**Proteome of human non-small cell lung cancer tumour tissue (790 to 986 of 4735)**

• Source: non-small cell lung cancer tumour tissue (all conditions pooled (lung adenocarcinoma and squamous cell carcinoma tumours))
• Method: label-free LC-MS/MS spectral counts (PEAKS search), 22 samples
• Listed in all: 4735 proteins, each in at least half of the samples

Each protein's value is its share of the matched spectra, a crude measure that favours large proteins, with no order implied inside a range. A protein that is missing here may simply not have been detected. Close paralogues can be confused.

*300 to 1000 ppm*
• ANP32A
• ARPC4
• ATP13A1
• BASP1
• CLIC6
• CPT2
• CYC1
• CYCS
• DHRS7
• DLAT
• DNAJB11
• DOCK2
• EIF2A
• EIF3G
• EIF4A3
• EPS15L1
• GLRX3
• HSD17B12
• HTT
• IPO7
• ITGB5
• KPNA4
• LRRC47
• MAP1S
• MCAM
• MFAP4
• MIA3
• MYL9
• NCKAP1
• NDUFS2
• NUP153
• NUP93
• OSBP
• OTUB1
• PARP4
• PIGR
• PSMA4
• PSMB1
• PSMD12
• RPL10A
• RUVBL2
• SEC13
• SERPINF1
• SRM
• STOM
• SUCLG2
• TMEM43
• TPSB2/TPSAB1
• TUBB3
• VPS26A
• YWHAG

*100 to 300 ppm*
• ABCF1
• ACAT2
• ACIN1
• ACOT9
• ACOX1
• ACSL3
• ADD3
• ADGRE5
• ADSL
• AGPS
• AHSA1
• AIMP1
• AKR1C1
• AP1M1
• AP3B1
• AP3D1
• APCS
• API5
• APPL1
• ATG7
• ATP5PO
• BPNT1
• C6
• C7
• CCDC47
• CD2AP
• CDC42
• CFI
• CLIC2
• CLU
• CMPK1
• CNN2
• CSNK2A1/CSNK2A3
• CYBB
• DCN
• DDAH1
• DDAH2
• DDX42
• DDX46
• DES
• DSTN
• DYNC1LI1
• EDC4
• EFHD2
• EHBP1L1
• EIF3F
• EIF3I
• EIF3M
• ENO2
• FAM114A1
• FKBP10
• FNDC3A
• G3BP1
• GALE
• GCLC
• GFUS
• GLB1
• GLO1
• GNPDA1
• GOLGA3
• GUSB
• H1-4
• H6PD
• HARS1
• HEXA
• HMOX2
• HNRNPD
• HNRNPDL
• HPRT1
• HSD17B11
• IL16
• ILK
• ITGAX
• KANK2
• KRT6A/KRT6C
• LGALS3
• LMCD1
• LTBP2
• MAOA
• MAP2K1
• MARCKS
• MAVS
• METAP2
• MTDH
• MYBBP1A
• NDUFV1
• NSFL1C
• NUCB2
• NUDT21
• NUP214
• OXCT1
• PCBP2
• PCK2
• PCNA
• PGRMC2
• PHGDH
• PITPNB
• PLOD2
• PPP1R7
• PRKACA
• PRPF6
• PSMB2
• PSMB8
• PSMD4
• PTPA
• PTPN23
• RAB1A
• RBBP7
• RFTN1
• RHOA
• RPA1
• RPL12
• RPL7
• RPS12
• RPS17
• RPS2
• S100A6
• SCPEP1
• SDHB
• SEC16A
• SEL1L
• SEPHS1
• SFTPB
• SLC25A11
• SLC25A3
• SLK
• SMS
• SORD
• SPAG9
• SRP68
• SRPRA
• STK24
• STRAP
• SYNE2
• TAP2
• TES
• TM9SF2
• TMED10
• TOMM40
• TPT1
• U2AF2
• UBA3
• VAC14
• VAPA
• VWA5A
• XPO7